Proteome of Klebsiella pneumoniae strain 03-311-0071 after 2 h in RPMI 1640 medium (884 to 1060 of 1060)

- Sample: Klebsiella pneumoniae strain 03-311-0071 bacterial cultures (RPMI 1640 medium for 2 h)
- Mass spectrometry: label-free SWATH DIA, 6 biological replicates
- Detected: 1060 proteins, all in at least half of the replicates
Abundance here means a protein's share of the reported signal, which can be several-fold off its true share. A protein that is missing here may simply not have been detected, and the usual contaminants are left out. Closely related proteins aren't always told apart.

- two-component system response regulator BaeR (baeR) — 59 ppm
- Aspartate carbamoyltransferase catalytic subunit (pyrB) — 59 ppm
- 1,2-phenylacetyl-CoA epoxidase subunit B (paaB) — 59 ppm
- Ribosomal RNA small subunit methyltransferase H (rsmH) — 59 ppm
- hydroxyisourate hydrolase (uraH) — 58 ppm
- fructokinase (mak) — 58 ppm
- cyclopropane fatty acyl phospholipid synthase (cfa) — 58 ppm
- arginine ABC transporter substrate-binding protein (artJ) — 57 ppm
- L-serine ammonia-lyase (sdaA) — 57 ppm
- GTPase HflX (hflX) — 57 ppm
- YtfJ family protein (KPK_5061) — 57 ppm
- 4-hydroxythreonine-4-phosphate dehydrogenase PdxA (pdxA) — 56 ppm
- NAD(P)-dependent alcohol dehydrogenase (KPK_0070) — 56 ppm
- ATP-dependent RNA helicase HrpA (hrpA) — 56 ppm
- NADH-quinone oxidoreductase subunit NuoI (nuoI) — 56 ppm
- Ribose/galactose isomerase family protein (KPK_1881) — 55 ppm
- magnesium/cobalt transporter CorA (corA) — 55 ppm
- L,D-transpeptidase (KPK_1815) — 55 ppm
- acetolactate synthase large subunit (ilvB) — 55 ppm
- 5'/3'-nucleotidase SurE (surE) — 54 ppm
- Glycerol-3-phosphate dehydrogenase [NAD(P)+] (gpsA) — 54 ppm
- alpha-amylase (amyA) — 54 ppm
- neutral zinc metallopeptidase (KPK_1327) — 54 ppm
- Ribonuclease PH (rph) — 53 ppm
- GrxA family glutaredoxin (grxA) — 53 ppm
- DUF2766 domain-containing protein (KPK_1883) — 53 ppm
- bifunctional histidinol-phosphatase/imidazoleglycerol-phosphate dehydratase HisB (hisB) — 53 ppm
- 3-isopropylmalate dehydrogenase (leuB) — 53 ppm
- Glycerol-3-phosphate acyltransferase (plsB) — 53 ppm
- aspartate aminotransferase family protein (argD) — 53 ppm
- DNA-binding transcriptional regulator CytR (cytR) — 52 ppm
- phage shock protein PspA (pspA) — 52 ppm
- 3,4-dihydroxy-2-butanone 4-phosphate synthase (ribB) — 52 ppm
- DUF1471 domain-containing protein (KPK_3664) — 51 ppm
- inorganic triphosphatase (KPK_0663) — 51 ppm
- PTS sugar transporter subunit IIB (chbB) — 51 ppm
- Outer-membrane lipoprotein LolB (lolB) — 51 ppm
- cupin domain-containing protein (KPK_5240) — 50 ppm
- RpoE-regulated lipoprotein (KPK_1362) — 50 ppm
- RNA chaperone ProQ (proQ) — 50 ppm
- tRNA N6-adenosine threonylcarbamoyltransferase (tsaD) — 50 ppm
- UPF0250 protein KPK_3910 (KPK_3910) — 50 ppm
- Outer-membrane lipoprotein carrier protein (lolA) — 49 ppm
- methionine ABC transporter ATP-binding protein MetN (metN) — 48 ppm
- signal peptidase I (lepB) — 48 ppm
- maltodextrin phosphorylase (malP) — 48 ppm
- bifunctional aspartate kinase/homoserine dehydrogenase II (metL) — 47 ppm
- cellulose biosynthesis protein BcsG (bcsG) — 46 ppm
- L-Ala-D/L-Glu epimerase (KPK_3105) — 46 ppm
- co-chaperone YbbN (ybbN) — 46 ppm
- autoinducer-2 kinase (lsrK) — 46 ppm
- UDP-N-acetyl-D-mannosamine dehydrogenase (wecC) — 45 ppm
- aldehyde dehydrogenase (aldA) — 44 ppm
- N-acetylmuramic acid 6-phosphate etherase (KPK_2903) — 44 ppm
- Succinyl-diaminopimelate desuccinylase (dapE) — 44 ppm
- pyridoxine 5'-phosphate synthase (pdxJ) — 44 ppm
- bifunctional diaminohydroxyphosphoribosylaminopyrimidine deaminase/5-amino-6-(5-phosphoribosylamino)uracil reductase RibD (ribD) — 44 ppm
- Trp operon repressor (trpR) — 44 ppm
- autotransporter assembly complex protein TamB (KPK_5047) — 44 ppm
- lauroyl-Kdo(2)-lipid IV(A) myristoyltransferase (msbB) — 43 ppm
- arabinose-5-phosphate isomerase GutQ (gutQ) — 43 ppm
- propanediol dehydratase medium subunit PduD (pduD) — 43 ppm
- Pyrimidine-specific ribonucleoside hydrolase RihA (rihA) — 43 ppm
- polynucleotide adenylyltransferase (pcnB) — 43 ppm
- HAD family hydrolase (supH) — 43 ppm
- molybdate ABC transporter substrate-binding protein (modA) — 42 ppm
- xylulokinase (xylB_1) — 42 ppm
- 3-octaprenyl-4-hydroxybenzoate carboxy-lyase (ubiD) — 42 ppm
- 1-(5-phosphoribosyl)-5-[(5-phosphoribosylamino)methylideneamino] imidazole-4-carboxamide isomerase (hisA) — 42 ppm
- universal stress protein UspC (uspC) — 41 ppm
- 6-phospho-alpha-glucosidase (aglB_1) — 41 ppm
- Adenine phosphoribosyltransferase (apt) — 41 ppm
- mannonate dehydratase (uxuA) — 41 ppm
- galactarate dehydratase (garD) — 40 ppm
- O-acetyl-ADP-ribose deacetylase (ymdB) — 40 ppm
- Nif3-like dinuclear metal center hexameric protein (KPK_3849) — 40 ppm
- ATP-dependent RNA helicase RhlE (rhlE) — 39 ppm
- PhzF family phenazine biosynthesis protein (KPK_2755) — 39 ppm
- isochorismatase family protein (KPK_3507) — 39 ppm
- fructuronate reductase (KPK_1557) — 39 ppm
- lipoprotein (KPK_1861) — 38 ppm
- SMP-30/gluconolactonase/LRE family protein (KPK_1201) — 38 ppm
- asparagine synthase B (asnB) — 38 ppm
- glutamate synthase (gltD) — 38 ppm
- ABC-F family ATPase (KPK_3715) — 38 ppm
- HTH-type transcriptional regulator ArgP (argP) — 37 ppm
- tellurite resistance TerB family protein (KPK_1927) — 37 ppm
- fructose-1-phosphate/6-phosphogluconate phosphatase (KPK_1106) — 37 ppm
- DUF1040 family protein (KPK_5514) — 36 ppm
- ferredoxin--NADP(+) reductase (fpr) — 36 ppm
- DUF1889 family protein (KPK_0803) — 36 ppm
- deaminated glutathione amidase (KPK_3915) — 36 ppm
- Dihydroorotase (pyrC) — 36 ppm
- D-xylose ABC transporter substrate-binding protein (xylF) — 35 ppm
- 2-hydroxy-3-oxopropionate reductase (garR) — 35 ppm
- inorganic phosphate transporter PitA (pitA) — 35 ppm
- RidA family protein (KPK_1967) — 35 ppm
- Na/Pi cotransporter family protein (pNaS) — 35 ppm
- UDP-4-amino-4-deoxy-L-arabinose--oxoglutarate aminotransferase (arnB) — 35 ppm
- bifunctional protein-disulfide isomerase/oxidoreductase DsbC (dsbC) — 35 ppm
- Cytidine deaminase (cdd) — 34 ppm
- inositol-1-monophosphatase (suhB) — 34 ppm
- 2-C-methyl-D-erythritol 2,4-cyclodiphosphate synthase (ispF) — 34 ppm
- Ferrochelatase (hemH) — 34 ppm
- RNase adapter protein RapZ (rapZ) — 34 ppm
- propanediol dehydratase large subunit PduC (pduC) — 34 ppm
- carboxylating nicotinate-nucleotide diphosphorylase (nadC) — 33 ppm
- fused PTS fructose transporter subunit IIA/HPr protein (fruB) — 33 ppm
- class II glutamine amidotransferase (KPK_4494) — 32 ppm
- NADPH-dependent 2,4-dienoyl-CoA reductase (fadH) — 32 ppm
- 50S ribosomal protein L23 (rplW) — 32 ppm
- Uronate isomerase (uxaC) — 31 ppm
- Cytoplasmic protein (KPK_0151) — 31 ppm
- GNAT family N-acetyltransferase (KPK_5499) — 31 ppm
- Ldh family oxidoreductase (KPK_4820) — 31 ppm
- Chromosomal replication initiator protein DnaA (dnaA) — 31 ppm
- cell division protein CpoB (ygbF) — 31 ppm
- LacI family DNA-binding transcriptional regulator (KPK_0862) — 31 ppm
- Re/Si-specific NAD(P)(+) transhydrogenase subunit alpha (pntA) — 30 ppm
- cell division protein FtsX (ftsX) — 30 ppm
- pyridoxal phosphate-dependent aminotransferase (KPK_1467) — 30 ppm
- FdhF/YdeP family oxidoreductase (KPK_2532) — 30 ppm
- lipopolysaccharide ABC transporter permease LptF (KPK_5001) — 30 ppm
- flavodoxin (KPK_0989) — 30 ppm
- Ubiquinone biosynthesis O-methyltransferase (ubiG) — 29 ppm
- Small ribosomal subunit protein uS15 (rpsO) — 29 ppm
- opacity-associated protein OapA (KPK_5070) — 29 ppm
- oxygen-insensitive NAD(P)H nitroreductase (nfnB) — 29 ppm
- UPF0283 membrane protein KPK_3110 (KPK_3110) — 29 ppm
- phosphate starvation-inducible protein PsiF (psfF) — 29 ppm
- polymannosyl GlcNAc-diphospho-ditrans,octacis-undecaprenol 2,3-alpha-mannosylpolymerase WbdA (KPK_1680) — 28 ppm
- propanediol dehydratase small subunit PduE (pduE) — 28 ppm
- transcription-repair coupling factor (mfd) — 28 ppm
- 5-oxoprolinase subunit PxpB (KPK_3848) — 28 ppm
- NADPH-dependent 7-cyano-7-deazaguanine reductase (queF) — 27 ppm
- glucarate dehydratase (gudD) — 27 ppm
- propanediol utilization microcompartment protein PduB (pduB) — 26 ppm
- PF03932 family protein CutC (cutC) — 25 ppm
- cysteine desulfurase sulfur acceptor subunit CsdE (csdE) — 25 ppm
- GntR family transcriptional regulator (KPK_2866) — 25 ppm
- 2,5-didehydrogluconate reductase DkgB (dkgB) — 24 ppm
- N-methyl-L-tryptophan oxidase (solA) — 24 ppm
- ribose ABC transporter substrate-binding protein (KPK_5181) — 24 ppm
- UPF0441 protein KPK_0672 (KPK_0672) — 23 ppm
- patatin-like phospholipase RssA (KPK_2104) — 23 ppm
- Bifunctional glutamine synthetase adenylyltransferase/adenylyl-removing enzyme (glnE) — 23 ppm
- SCP2 domain-containing protein (ubiJ) — 23 ppm
- Cellulose biosynthesis protein BcsR (KPK_0220) — 23 ppm
- propanediol utilization microcompartment protein PduA (pduJ) — 22 ppm
- Glycogen debranching enzyme (glgX) — 21 ppm
- fumarylacetoacetate hydrolase family protein (KPK_1977) — 21 ppm
- precorrin-3B C(17)-methyltransferase (cobJ) — 20 ppm
- Queuine tRNA-ribosyltransferase (tgt) — 20 ppm
- twin-arginine translocase subunit TatE (tatE) — 20 ppm
- DNA-binding transcriptional regulator OxyR (oxyR) — 20 ppm
- TetR/AcrR family transcriptional regulator (KPK_3496) — 20 ppm
- sn-glycerol-3-phosphate import ATP-binding protein UgpC (ugpC) — 20 ppm
- AsmA family protein (KPK_0082) — 19 ppm
- inosose isomerase (KPK_4998) — 18 ppm
- UPF0246 protein KPK_4750 (KPK_4750) — 18 ppm
- cobalt-precorrin-4 methyltransferase (cobM) — 18 ppm
- Gfo/Idh/MocA family oxidoreductase (KPK_4303) — 18 ppm
- propanediol utilization microcompartment protein PduA (pduA) — 18 ppm
- L,D-transpeptidase (KPK_3607) — 17 ppm
- formate dehydrogenase subunit beta (fdoH) — 16 ppm
- S-adenosylmethionine:tRNA ribosyltransferase-isomerase (queA) — 16 ppm
- beta-aspartyl-peptidase (KPK_3705) — 16 ppm
- Rpn family recombination-promoting nuclease/putative transposase (KPK_5359) — 16 ppm
- cellulose biosynthesis protein BcsC (bcsC) — 16 ppm
- CoA-acylating propionaldehyde dehydrogenase PduP (pduP) — 14 ppm
- cell surface composition regulator GlgS (glgS) — 14 ppm
- tetratricopeptide repeat protein (KPK_0214) — 13 ppm
- 5-methyltetrahydropteroyltriglutamate--homocysteine methyltransferase (metE) — 8.4 ppm
- sirohydrochlorin cobaltochelatase (cbiK) — 8.2 ppm
- Sulfite reductase [NADPH] hemoprotein beta-component 1 (cysI1) — 7.7 ppm
- ornithine carbamoyltransferase (argF) — 7.5 ppm
- bifunctional riboflavin kinase/FAD synthetase (ribF) — 6.6 ppm